## Homo sapiens DCLK1 – Serine/threonine-protein kinase DCLK1 (entries 1 to 217 of 434)

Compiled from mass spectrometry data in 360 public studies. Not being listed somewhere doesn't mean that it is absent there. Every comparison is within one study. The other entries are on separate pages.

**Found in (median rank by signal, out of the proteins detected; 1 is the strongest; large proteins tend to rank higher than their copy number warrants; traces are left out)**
* osteoblasts — #150 of 7100 (1 study)
* hippocampal graft (Homo sapiens with Mus musculus) — #180 of 7600 (1 study)
* cortical organoids — #180 of 4900 (4 studies, 88 to 410)
* ReN-derived astrocytes — #150 of 2300 (1 study)
* iPSC-derived dopaminergic neurons — #290 of 8800 (1 study)
* cortical neurons — #170 of 2200 (1 study)
* brain organoids (Homo sapiens with Oropouche virus) — #270 of 5200 (1 study)
* differentiated neurons — #220 of 3200 (1 study)
* iPSC-derived cortical neurons — #320 of 5500 (2 studies, 77 to 560)
* induced neurons — #350 of 5900 (5 studies, 86 to 4100)
* pluripotent stem cell-derived neurons — #300 of 4100 (1 study)
* brain — #300 of 3800 (7 studies, 27 to 710)
* glioblastoma tumor — #270 of 3100 (1 study)
* iPSC-derived neurons — #420 of 6900 (5 studies, 170 to 2000)
* cerebral cortex — #350 of 4600 (6 studies, 200 to 970)
* iPSC-derived neuronal cells — #470 of 7600 (1 study)
* Mast97 cells — #520 of 8700 (1 study)
* medulloblastoma tumor — #530 of 8300 (1 study)
* temporal cortex — #420 of 4800 (2 studies, 330 to 500)
* TT cells — #540 of 8100 (1 study)
* KCNR cells — #570 of 8700 (1 study)
* neurons — #480 of 5800 (1 study)
* subplate — #180 of 830 (1 study)
* MAST109 cells — #610 of 8700 (1 study)
* iPSC-derived astrocytes (Homo sapiens with JC polyomavirus) — #610 of 7600 (1 study)
* iPSC-derived neural cells — #640 of 8300 (1 study)
* brain parenchyma — #170 of 570 (1 study)
* differentiated neural progenitor cells — #550 of 5900 (1 study)
* premotor cortex — #440 of 3700 (1 study)
* striatum — #210 of 840 (1 study)
* dorsolateral prefrontal cortex — #400 of 2800 (1 study)
* medulla oblongata — #410 of 2900 (1 study)
* hippocampus — #490 of 4100 (4 studies, 300 to 3000)
* olfactory bulb — #420 of 3000 (2 studies, 320 to 530)
* dentate gyrus — #540 of 4900 (1 study)
* temporal lobe — #470 of 3800 (1 study)
* iPSC-derived midbrain dopaminergic neurons — #660 of 6800 (2 studies, 290 to 1000)
* double-positive cells — #610 of 5800 (1 study)
* midbrain organoids — #550 of 4400 (2 studies, 160 to 940)
* cerebellar white matter — #250 of 890 (1 study)
* medulloblastoma — #760 of 7700 (2 studies, 510 to 1000)
* brown adipocytes — #490 of 3100 (1 study)
* frontal lobe — #500 of 3000 (1 study)
* cortical plate — #480 of 2600 (1 study)
* middle temporal gyrus — #540 of 3200 (1 study)
* white matter — #430 of 2000 (6 studies, 250 to 510)
* diffuse intrinsic pontine glioma cells — #560 of 3300 (1 study)
* frontal cortex — #570 of 3500 (6 studies, 250 to 1100)
* cerebral organoids — #730 of 5400 (9 studies, middle half 580 to 1200)
* glioblastoma — #660 of 4300 (6 studies, 180 to 3000)
* sensorimotor cortex — #600 of 3200 (1 study)
* lateral ganglionic eminence — #300 of 770 (1 study)
* brainstem — #700 of 4000 (1 study)
* skeletal muscle myotubes — #670 of 3400 (2 studies, 500 to 840)
* amygdala — #480 of 1700 (1 study)
* parietal cortex — #700 of 3700 (1 study)
* occipital cortex — #720 of 3800 (1 study)
* synovial membrane — #980 of 7000 (1 study)
* LGG275 astrocytoma cells — #860 of 5300 (1 study)
* spinal cord — #340 of 820 (1 study)
* substantia nigra — #680 of 3200 (4 studies, 450 to 1100)
* retina — #780 of 4100 (2 studies, 740 to 810)
* high-grade glioma — #720 of 3500 (2 studies, 500 to 940)
* K029A cells — #1100 of 6600 (1 study)
* prefrontal cortex — #540 of 1600 (3 studies, 220 to 740)
* dorsal subventricular zone — #380 of 770 (1 study)
* motor cortex — #770 of 3000 (1 study)
* medial ganglionic eminence — #390 of 760 (1 study)
* SW480 cells — #1500 of 8500 (3 studies, 1300 to 3200)
* telencephalic organoids — #1300 of 5900 (1 study)
* nasal mucosa — #1000 of 4000 (1 study)
* astrocytes — #1200 of 4800 (2 studies, 700 to 1700)
* NCI-H1650 cells — #1000 of 3300 (1 study)
* myospheres — #870 of 2500 (1 study)
* 1321N1 cells — #1900 of 11000 (1 study)
* cultured adipocytes — #1400 of 6000 (1 study)
* breast — #1400 of 5900 (3 studies, 1100 to 2300)
* lung — #1800 of 8800 (3 studies, 1400 to 4700)
* Purkinje cells — #1100 of 3400 (1 study)
* cerebellar cortex — #660 of 1100 (2 studies, 320 to 1000)
* astrocytes (Homo sapiens with Severe acute respiratory syndrome coronavirus 2) — #1500 of 5600 (1 study)
* neuroepithelial stem cells — #1100 of 3200 (1 study)
* astrocytes (Homo sapiens with Human immunodeficiency virus 1 with Severe acute respiratory syndrome coronavirus 2) — #1500 of 5600 (1 study)
* dermis — #1000 of 2500 (2 studies, 870 to 1200)
* neural progenitor cells — #1300 of 4000 (6 studies, 530 to 1700)
* myotubes — #1300 of 3700 (2 studies, 390 to 2200)
* Tig120 fibroblasts — #1300 of 3500 (1 study)
* IMR-32 cells — #1300 of 3200 (1 study)
* retinal pigment epithelium — #1900 of 7100 (1 study)
* synovial fibroblasts — #1800 of 6000 (1 study)
* HFFF2 cells — #1900 of 6700 (1 study)
* cerebellum — #1500 of 3700 (5 studies, 790 to 1900)
* iPSC-derived astrocytes — #2000 of 6800 (4 studies, 500 to 3200)
* teratoma — #1400 of 3400 (1 study)
* neural stem cells — #2200 of 8400 (2 studies, 910 to 3500)
* granulosa cells — #1600 of 4000 (4 studies, 1200 to 2700)
* SH-SY5Y cells — #2200 of 7500 (13 studies, middle half 1300 to 3300)
* bone marrow plasma cells — #1600 of 3900 (1 study)
* trigeminal ganglion — #1200 of 2300 (1 study)
* NBL-S cells — #1600 of 3900 (1 study)
* iPSC-derived retinal pigment epithelium — #2300 of 7600 (1 study)
* adipocytes — #1400 of 3000 (1 study)
* HAP1 cells — #2200 of 7100 (11 studies, middle half 1400 to 2700)
* melanoma — #2100 of 6100 (2 studies)
* meninges — #1400 of 2800 (2 studies, 1000 to 1800)
* pleura — #2000 of 5500 (1 study)
* brainstem organoids — #1500 of 3000 (1 study)
* OVCAR-3 cells — #2300 of 7300 (1 study)
* osteosarcoma cells — #2300 of 7100 (1 study)
* A-498 cells — #2300 of 7400 (1 study)
* hepatic stellate cells — #2200 of 6400 (1 study)
* U251 cells — #2100 of 5400 (1 study)
* mitral valve — #1600 of 3000 (1 study)
* breast tumor — #2000 of 4900 (3 studies, 1500 to 2200)
* NB1 cells — #2700 of 8300 (2 studies, 1400 to 3900)
* hESC-derived organoids — #2500 of 7200 (1 study)
* patient-derived glioblastoma cells — #1900 of 4100 (1 study)
* NCI-H660 cells — #2900 of 9500 (1 study)
* ventricular zone — #1500 of 2600 (1 study)
* coronary artery smooth muscle cells — #1800 of 3600 (2 studies, 1800 to 1900)
* NT2-D1 cells — #2100 of 4800 (1 study)
* skin — #2000 of 4200 (6 studies, 810 to 2500)
* olfactory mucosa — #1800 of 3300 (1 study)
* anus — #1600 of 2600 (1 study)
* ovary — #1500 of 2300 (1 study)
* thoracic aorta — #2600 of 6800 (1 study)
* pancreatic tumor — #2900 of 8200 (2 studies, 2200 to 3500)
* right atrium — #2300 of 5200 (2 studies, 2300 to 2400)
* Hs 578T cells — #2400 of 5600 (2 studies, 2300 to 2500)
* NCH82 cells — #1600 of 2600 (1 study)
* left atrium — #2400 of 5300 (1 study)
* iPSC-derived myoblasts — #2500 of 5700 (1 study)
* iPS cells — #2200 of 4300 (3 studies, 1700 to 6000)
* dermal fibroblasts — #2500 of 5700 (4 studies, 1300 to 4500)
* skin fibroblasts — #2000 of 3300 (4 studies, 1800 to 3900)
* SK-MEL-239 cells — #2300 of 4700 (1 study)
* H9 embryonic stem cells — #2300 of 4600 (1 study)
* BE(2)-C cells — #2900 of 7400 (1 study)
* MCF-7 cells — #2900 of 7100 (8 studies, middle half 2000 to 4100)
* epithelium overlying fibroblastic foci — #1700 of 2500 (1 study)
* BEAS-2B cells — #1700 of 2500 (1 study)
* renal proximal tubular epithelial cells (Homo sapiens with BK polyomavirus) — #3000 of 7500 (1 study)
* renal proximal tubular epithelial cells — #3000 of 7500 (1 study)
* embryonic stem cells — #3400 of 9000 (3 studies, 3300 to 4500)
* pluripotent stem cells — #2700 of 5600 (1 study)
* craniopharyngioma — #2200 of 3600 (1 study)
* glioma stem cells — #3300 of 8500 (2 studies, 1900 to 4800)
* SNU-C5 cells (Homo sapiens with Escherichia coli) — #3500 of 9100 (1 study)
* SK-N-BE(2) cells — #3000 of 6600 (2 studies, 2500 to 3500)
* BT-549 cells — #3100 of 7000 (3 studies, 2100 to 3200)
* MCF7-TR cells — #2100 of 3100 (1 study)
* entorhinal cortex — #2600 of 4800 (1 study)
* SNU-C5 cells — #3400 of 8000 (1 study)
* temporal artery — #2500 of 4200 (1 study)
* T-REx-293 cells — #3700 of 8900 (1 study)
* CaOV3 cells — #2800 of 5000 (1 study)
* femoral artery — #2400 of 3600 (1 study)
* HFFF2 cells (Homo sapiens with Human betaherpesvirus 5) — #3200 of 6800 (1 study)
* bone marrow mesenchymal stromal cells — #2800 of 4800 (2 studies, 2200 to 3300)
* colon — #2700 of 4400 (2 studies, 960 to 4400)
* HEK293 Flp-In cells — #3800 of 8400 (1 study)
* colon mucosa — #2900 of 4900 (1 study)
* stem cell-derived cardiomyocyte aggregates — #2600 of 4000 (1 study)
* SK-OV-3 cells — #2600 of 3900 (1 study)
* HEK293T cells — #3500 of 7200 (6 studies, 2800 to 6500)
* CA1 region of hippocampus — #3100 of 5300 (1 study)
* skin tumor — #3400 of 6500 (1 study)
* myocardium — #3300 of 6000 (1 study)
* cholangiocytes — #3700 of 7500 (1 study)
* Flp-In T-REx 293 cells — #3900 of 8300 (1 study)
* embryoid bodies — #3000 of 4700 (1 study)
* bone marrow mesenchymal stem cells — #2800 of 4000 (1 study)
* IGROV1 cells — #3100 of 5200 (1 study)
* induced pluripotent stem cells — #4000 of 7800 (11 studies, middle half 2700 to 4600)
* soleus muscle — #3400 of 5800 (1 study)
* mammary epithelial and breast cancer cell lines — #3000 of 4300 (1 study)
* SK-N-BE(2) cells (Homo sapiens with Human alphaherpesvirus 3) — #3400 of 5600 (1 study)
* liver sinusoidal endothelial cells — #3800 of 6800 (1 study)
* perirhinal cortex — #3200 of 4900 (1 study)
* iPSC-derived cardiomyocytes — #4400 of 8800 (2 studies, 2900 to 5900)
* SK-MEL-28 cells — #4900 of 11000 (1 study)
* DAOY cells — #4000 of 7000 (1 study)
* left ventricle — #3800 of 6100 (2 studies, 3300 to 4300)
* lung tumor — #3700 of 5800 (2 studies, 3000 to 4400)
* pancreatic stroma — #3600 of 5300 (1 study)
* BT-474 cells — #4400 of 8000 (2 studies, 3700 to 5200)
* HEK293 cells — #4300 of 7200 (11 studies, middle half 3500 to 4500)
* stem cell-derived cerebral organoids — #3800 of 5600 (1 study)
* pancreatic neuroendocrine neoplasm — #4400 of 7000 (1 study)
* D283 Med cells — #5200 of 9600 (1 study)
* iPSC-derived midbrain progenitor cells — #4400 of 6700 (1 study)
* tumor — #4300 of 6200 (1 study)
* SW1990 cells — #4500 of 7000 (1 study)
* iPSC-derived cardiac cells — #4500 of 6800 (1 study)
* U-87 MG cells — #4900 of 7900 (2 studies, 4800 to 4900)
* trophectoderm-like cells — #5100 of 8600 (1 study)
* iPSC-derived endothelial cells — #4600 of 6700 (1 study)
* MCF7 and T47D cells — #4900 of 7400 (1 study)
* VCaP cells — #4800 of 7100 (1 study)
* KYSE-270 cells — #5300 of 8300 (1 study)
* urothelial cells — #5100 of 7500 (1 study)
* Flp-In 293 cells — #5100 of 7700 (1 study)
* urothelial cells (Homo sapiens with BK polyomavirus) — #5200 of 7500 (1 study)
* ovarian tumor — #5800 of 8900 (1 study)
* foreskin fibroblasts — #5800 of 9000 (1 study)
* head and neck squamous cell carcinoma tumor — #6200 of 9200 (1 study)
* colorectal tumor — #6600 of 10000 (1 study)
* kidney tubular epithelial cells — #6300 of 9200 (1 study)

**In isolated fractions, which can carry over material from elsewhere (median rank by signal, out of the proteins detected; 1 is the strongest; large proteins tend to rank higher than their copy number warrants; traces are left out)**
* angular gyrus, sarkosyl-insoluble fraction — #110 of 7500 (1 study)
* fetal cortex cerebroids, soluble ECM fraction — #130 of 2800 (1 study)
* cerebral cortex, synaptoneurosomes — #260 of 5400 (1 study)
* cerebral cortex, insoluble fraction — #130 of 1200 (1 study)
* brain, extracellular matrix — #150 of 1200 (1 study)
* iPSC-derived cortical neurons, insoluble fraction — #240 of 3200 (1 study)
* fetal cortex cerebroids, cellular CHAPS-soluble fraction — #240 of 2700 (1 study)
* fetal cortex cerebroids, insoluble extracellular matrix fraction — #240 of 2500 (1 study)
* frontal cortex, sarkosyl-insoluble fraction — #230 of 2100 (1 study)